## PF3D7_0915100, SUMO-conjugating enzyme UBC9 in Plasmodium falciparum

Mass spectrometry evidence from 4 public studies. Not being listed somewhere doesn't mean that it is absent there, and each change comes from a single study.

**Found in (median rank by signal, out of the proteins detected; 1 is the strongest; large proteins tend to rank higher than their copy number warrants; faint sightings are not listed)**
* stage V gametocytes	no. 1400 of 2300 (1 study)
* asexual blood stage (Plasmodium falciparum with Homo sapiens)	no. 2400 of 5900 (1 study)
* cultured cells	no. 2100 of 3800 (2 studies, 2100 to 2200)